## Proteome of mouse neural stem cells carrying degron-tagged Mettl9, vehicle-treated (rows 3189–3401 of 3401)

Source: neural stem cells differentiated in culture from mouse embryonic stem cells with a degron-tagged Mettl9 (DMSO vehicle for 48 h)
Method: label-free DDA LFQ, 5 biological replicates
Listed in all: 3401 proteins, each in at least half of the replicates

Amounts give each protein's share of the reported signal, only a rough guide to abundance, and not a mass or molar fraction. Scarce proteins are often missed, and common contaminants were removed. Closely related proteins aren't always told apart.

Esyt1 (Extended synaptotagmin-1): 13 ppm
Sh2b1 (SH2B adapter protein 1): 13 ppm
Vps13c (Intermembrane lipid transfer protein VPS13C): 13 ppm
Slc6a6 (Sodium- and chloride-dependent taurine transporter): 13 ppm
Ccdc88a (Girdin): 13 ppm
Mib1 (E3 ubiquitin-protein ligase MIB1): 13 ppm
Hgh1 (Protein HGH1 homolog): 13 ppm
Klhdc2 (Kelch domain-containing protein 2): 13 ppm
Katna1 (Katanin p60 ATPase-containing subunit A1): 13 ppm
Tssc4 (U5 small nuclear ribonucleoprotein TSSC4): 13 ppm
Osbpl10/Osbpl11 (Oxysterol-binding protein-related protein 10): 13 ppm
Ing4 (Inhibitor of growth protein 4): 13 ppm
Cmas (N-acylneuraminate cytidylyltransferase): 13 ppm
Nol8 (Nucleolar protein 8): 13 ppm
Clcc1 (Chloride channel CLIC-like protein 1): 13 ppm
Nme3 (Nucleoside diphosphate kinase 3): 13 ppm
Eci2 (Enoyl-CoA delta isomerase 2): 13 ppm
Sel1l (Protein sel-1 homolog 1): 13 ppm
Preb (Guanine nucleotide-exchange factor SEC12): 13 ppm
Eya3 (Protein phosphatase EYA3): 13 ppm
Strip1 (Striatin-interacting protein 1): 13 ppm
Nusap1 (Nucleolar and spindle-associated protein 1): 13 ppm
Dera (Deoxyribose-phosphate aldolase): 13 ppm
FAM120A (Constitutive coactivator of PPAR-gamma-like protein 1): 13 ppm
Mphosph6 (M-phase phosphoprotein 6): 13 ppm
Spdl1 (Protein Spindly): 13 ppm
Cgn (Cingulin): 13 ppm
Bcl2l11 (Bcl-2-like protein 11): 13 ppm
Gopc (Golgi-associated PDZ and coiled-coil motif-containing protein): 13 ppm
Lpcat3 (Lysophospholipid acyltransferase 5): 13 ppm
Rprd2 (Regulation of nuclear pre-mRNA domain-containing protein 2): 13 ppm
Cecr2 (Chromatin remodeling regulator CECR2): 13 ppm
Lpcat1 (Lysophosphatidylcholine acyltransferase 1): 13 ppm
Ctu2 (Cytoplasmic tRNA 2-thiolation protein 2): 13 ppm
Mthfd2 (Bifunctional methylenetetrahydrofolate dehydrogenase/cyclohydrolase, mitochondrial): 13 ppm
Aup1 (Lipid droplet-regulating VLDL assembly factor AUP1): 13 ppm
Ctsa (Lysosomal protective protein): 13 ppm
Cemip2 (Cell surface hyaluronidase): 13 ppm
Mrps17 (Small ribosomal subunit protein uS17m): 13 ppm
Skp2 (S-phase kinase-associated protein 2): 13 ppm
Tram1 (Translocating chain-associated membrane protein 1): 13 ppm
Eif4e2 (Eukaryotic translation initiation factor 4E type 2): 13 ppm
Eloa (Elongin-A): 12 ppm
Uba5 (Ubiquitin-like modifier-activating enzyme 5): 12 ppm
Rbm42 (RNA-binding protein 42): 12 ppm
Ddx52 (Probable ATP-dependent RNA helicase DDX52): 12 ppm
Bag5 (BAG family molecular chaperone regulator 5): 12 ppm
Eras (GTPase ERas): 12 ppm
Naa30 (N-alpha-acetyltransferase 30): 12 ppm
Ccdc117 (Coiled-coil domain-containing protein 117): 12 ppm
Lrrfip2 (Leucine-rich repeat flightless-interacting protein 2): 12 ppm
Med25 (Mediator of RNA polymerase II transcription subunit 25): 12 ppm
Cux1 (Protein CASP): 12 ppm
Stxbp4 (Syntaxin-binding protein 4): 12 ppm
Kntc1 (Kinetochore-associated protein 1): 12 ppm
Psmd10 (26S proteasome non-ATPase regulatory subunit 10): 12 ppm
Cbll1 (E3 ubiquitin-protein ligase Hakai): 12 ppm
Mrpl15 (Large ribosomal subunit protein uL15m): 12 ppm
Wdr91 (WD repeat-containing protein 91): 12 ppm
Dcp1a (mRNA-decapping enzyme 1A): 12 ppm
Capg (Macrophage-capping protein): 12 ppm
Kri1 (Protein KRI1 homolog): 12 ppm
Dhrs4 (Dehydrogenase/reductase SDR family member 4): 12 ppm
Vps53 (Vacuolar protein sorting-associated protein 53 homolog): 12 ppm
Haus6 (HAUS augmin-like complex, subunit 6): 12 ppm
Pcyox1l (Prenylcysteine oxidase 1-like): 12 ppm
Armc8 (Armadillo repeat-containing protein 8): 12 ppm
Pop4 (Ribonuclease P protein subunit p29): 12 ppm
Prxl2a (Peroxiredoxin-like 2A): 12 ppm
Cc2d1b (Coiled-coil and C2 domain-containing protein 1B): 11 ppm
Vipas39 (Spermatogenesis-defective protein 39 homolog): 11 ppm
Tp53rkb (EKC/KEOPS complex subunit Tp53rkb): 11 ppm
Flot1 (Flotillin-1): 11 ppm
Diablo (Diablo IAP-binding mitochondrial protein): 11 ppm
Kdm5b (Lysine-specific demethylase 5B): 11 ppm
E2f4 (Transcription factor E2F4): 11 ppm
Fkbp11 (Peptidyl-prolyl cis-trans isomerase FKBP11): 11 ppm
Slc4a7 (Sodium bicarbonate cotransporter 3): 11 ppm
Vkorc1l1 (Vitamin K epoxide reductase complex subunit 1-like protein 1): 11 ppm
Gid8 (Glucose-induced degradation protein 8 homolog): 11 ppm
Utf1 (Undifferentiated embryonic cell transcription factor 1): 11 ppm
Dusp3 (Dual specificity protein phosphatase 3): 11 ppm
Med8 (Mediator of RNA polymerase II transcription subunit 8): 11 ppm
Ndufa6 (NADH dehydrogenase [ubiquinone] 1 alpha subcomplex subunit 6): 11 ppm
Gstm2 (Glutathione S-transferase Mu 2): 11 ppm
Zmynd11 (Zinc finger MYND domain-containing protein 11): 11 ppm
Gemin6 (Gem-associated protein 6): 11 ppm
Ube4a (Ubiquitin conjugation factor E4 A): 11 ppm
Pipox (Peroxisomal sarcosine oxidase): 11 ppm
Nucb2 (Nucleobindin-2): 11 ppm
Aak1 (AP2-associated protein kinase 1): 11 ppm
Sfswap (Splicing factor, suppressor of white-apricot homolog): 11 ppm
Abhd12 (Lysophosphatidylserine lipase ABHD12): 11 ppm
Commd8 (COMM domain-containing protein 8): 11 ppm
Cnot7 (CCR4-NOT transcription complex subunit 7): 11 ppm
Mtmr2 (Phosphatidylinositol-3,5-bisphosphate 3-phosphatase MTMR2): 11 ppm
Smtnl2 (Smoothelin-like protein 2): 11 ppm
Znhit2 (Zinc finger HIT domain-containing protein 2): 11 ppm
Slc38a4 (Sodium-coupled neutral amino acid transporter 4): 11 ppm
Tdrkh (Tudor and KH domain-containing protein): 11 ppm
Nbn (Nibrin): 11 ppm
Ddx41 (Probable ATP-dependent RNA helicase DDX41): 11 ppm
Ctage5 (Melanoma inhibitory activity protein 2): 11 ppm
Cnpy4 (Protein canopy homolog 4): 11 ppm
Pik3r4 (Phosphoinositide 3-kinase regulatory subunit 4): 11 ppm
Rars2 (Probable arginine--tRNA ligase, mitochondrial): 11 ppm
Usp36 (Ubiquitin carboxyl-terminal hydrolase 36): 11 ppm
Adprs (ADP-ribosylhydrolase ARH3): 11 ppm
Inppl1 (Phosphatidylinositol 3,4,5-trisphosphate 5-phosphatase 2): 11 ppm
Atad5 (ATPase family AAA domain-containing protein 5): 11 ppm
Uqcc2 (Ubiquinol-cytochrome c reductase complex assembly factor 2): 11 ppm
Znf280c (Zinc finger protein 280C): 11 ppm
Mxra7 (Matrix-remodeling-associated protein 7): 11 ppm
Cnot11 (CCR4-NOT transcription complex subunit 11): 10 ppm
Ankhd1 (Ankyrin repeat and KH domain containing 1): 10 ppm
Med1 (Mediator of RNA polymerase II transcription subunit 1): 10 ppm
Apoe (Apolipoprotein E): 10 ppm
Dnajc17 (DnaJ homolog subfamily C member 17): 10 ppm
Vhl (von Hippel-Lindau disease tumor suppressor): 10 ppm
Kdm5c/Kdm5d (Lysine-specific demethylase 5C): 10 ppm
Golga4 (Golgin subfamily A member 4): 10 ppm
Glmn (Glomulin): 10 ppm
Efnb1 (Ephrin-B1): 10 ppm
Znf330 (Zinc finger protein 330): 9.9 ppm
Tmem47 (Transmembrane protein 47): 9.9 ppm
Pard3 (Partitioning defective 3 homolog): 9.8 ppm
Zc3h13 (Zinc finger CCCH domain-containing protein 13): 9.8 ppm
Shoc2 (Leucine-rich repeat protein SHOC-2): 9.8 ppm
Pals1 (Protein PALS1): 9.8 ppm
Hspa12a (Heat shock 70 kDa protein 12A): 9.7 ppm
Relch (RAB11-binding protein RELCH): 9.7 ppm
Usp11 (Ubiquitin carboxyl-terminal hydrolase 11): 9.7 ppm
Ttc3 (E3 ubiquitin-protein ligase TTC3): 9.6 ppm
Ep400 (E1A-binding protein p400): 9.6 ppm
Utp25 (U3 small nucleolar RNA-associated protein 25 homolog): 9.6 ppm
Gins3 (DNA replication complex GINS protein PSF3): 9.6 ppm
Acot8 (Acyl-coenzyme A thioesterase 8): 9.6 ppm
Senp7 (Sentrin-specific protease 7): 9.5 ppm
Ift27 (Intraflagellar transport protein 27 homolog): 9.5 ppm
Usp24 (Ubiquitin carboxyl-terminal hydrolase 24): 9.5 ppm
Srpk2 (SRSF protein kinase 2): 9.4 ppm
Ncs1 (Neuronal calcium sensor 1): 9.4 ppm
Pdcl (Phosducin-like protein): 9.4 ppm
Gps2 (G protein pathway suppressor 2): 9.3 ppm
Tollip (Toll-interacting protein): 9.3 ppm
Taok2 (Serine/threonine-protein kinase TAO2): 9.3 ppm
Cxxc1 (CXXC-type zinc finger protein 1): 9.3 ppm
Tgoln1/Tgoln2 (Trans-Golgi network integral membrane protein 1): 9.3 ppm
Med16 (Mediator of RNA polymerase II transcription subunit 16): 9.2 ppm
Bud13 (BUD13 homolog): 9.2 ppm
Racgap1 (Rac GTPase-activating protein 1): 9.1 ppm
Zwilch (Protein zwilch homolog): 9.1 ppm
Agap1/Agap3 (Arf-GAP with GTPase, ANK repeat and PH domain-containing protein 1): 9 ppm
Hid1 (Protein HID1): 9 ppm
Bckdk (Branched-chain alpha-ketoacid dehydrogenase kinase): 9 ppm
Atpaf1 (ATP synthase mitochondrial F1 complex assembly factor 1): 8.9 ppm
Cert1 (Ceramide transfer protein): 8.9 ppm
Ift74 (Intraflagellar transport protein 74 homolog): 8.9 ppm
Jmjd1c (Probable JmjC domain-containing histone demethylation protein 2C): 8.8 ppm
Commd10 (COMM domain-containing protein 10): 8.5 ppm
Abitram (Protein Abitram): 8.5 ppm
Aars2 (Alanine--tRNA ligase, mitochondrial): 8.5 ppm
Rhog (Rho-related GTP-binding protein RhoG): 8.4 ppm
Usp8 (Ubiquitin carboxyl-terminal hydrolase 8): 8.4 ppm
Akap13 (A-kinase anchor protein 13): 8.4 ppm
Eps15 (Epidermal growth factor receptor substrate 15): 8.3 ppm
Atg5 (Autophagy protein 5): 8.2 ppm
Taf4 (TATA-box binding protein associated factor 4): 8.1 ppm
Tkfc (Triokinase/FMN cyclase): 8.1 ppm
Med27 (Mediator of RNA polymerase II transcription subunit 27): 8 ppm
Gltp (Glycolipid transfer protein): 8 ppm
Lsr (Lipolysis-stimulated lipoprotein receptor): 8 ppm
Mon2 (Protein MON2 homolog): 7.9 ppm
Dhdh (Trans-1,2-dihydrobenzene-1,2-diol dehydrogenase): 7.8 ppm
Phf23 (PHD finger protein 23): 7.8 ppm
Sbf1 (Myotubularin-related protein 5): 7.8 ppm
Ccdc9 (Coiled-coil domain-containing protein 9): 7.7 ppm
Washc1 (WASH complex subunit 1): 7.7 ppm
Anxa11 (Annexin A11): 7.6 ppm
Mvb12a (Multivesicular body subunit 12A): 7.6 ppm
Klhdc4 (Kelch domain-containing protein 4): 7.5 ppm
Psmg1 (Proteasome assembly chaperone 1): 7.5 ppm
Wdr26 (WD repeat-containing protein 26): 7.5 ppm
Taf9/Taf9b (Transcription initiation factor TFIID subunit 9): 7.4 ppm
Tpbg (Trophoblast glycoprotein): 7.4 ppm
Sptlc2 (Serine palmitoyltransferase 2): 7.4 ppm
Vamp7 (Vesicle-associated membrane protein 7): 7.4 ppm
Aftph (Aftiphilin): 7.2 ppm
Apaf1 (Apoptotic protease-activating factor 1): 7.1 ppm
Fzd7/Fzd2 (Frizzled-7): 7.1 ppm
Rmdn3 (Regulator of microtubule dynamics protein 3): 7 ppm
Tm9sf1 (Transmembrane 9 superfamily member 1): 6.9 ppm
Arid1b (AT-rich interactive domain-containing protein 1B): 6.8 ppm
Dhx16 (DEAH-box helicase 16): 6.6 ppm
N4bp1 (NEDD4-binding protein 1): 6.6 ppm
Rab3gap2 (Rab3 GTPase-activating protein non-catalytic subunit): 6.4 ppm
Aurka (Aurora kinase A): 6.4 ppm
Asdurf (Asnsd1 upstream reading frame): 6.3 ppm
Mecp2 (Methyl-CpG-binding protein 2): 6.1 ppm
Polb (DNA polymerase beta): 6 ppm
Rpp30 (Ribonuclease P protein subunit p30): 5.9 ppm
Cd81 (CD81 antigen): 5.9 ppm
Terf2ip (Telomeric repeat-binding factor 2-interacting protein 1): 5.8 ppm
Mrpl48 (Large ribosomal subunit protein mL48): 5.6 ppm
Dcaf8 (DDB1- and CUL4-associated factor 8): 5.5 ppm
Synrg (Synergin gamma): 5 ppm
Clp1 (Polyribonucleotide 5'-hydroxyl-kinase Clp1): 4.8 ppm
Camsap2 (Calmodulin-regulated spectrin-associated protein 2): 4.8 ppm
Arfgef1 (Brefeldin A-inhibited guanine nucleotide-exchange protein 1): 4.7 ppm
Asap2 (Arf-GAP with SH3 domain, ANK repeat and PH domain-containing protein 2): 4.3 ppm
Nsrp1 (Nuclear speckle splicing regulatory protein 1): 4.2 ppm
Neo1 (Neogenin): 3.3 ppm
Eapp (E2F-associated phosphoprotein): 3 ppm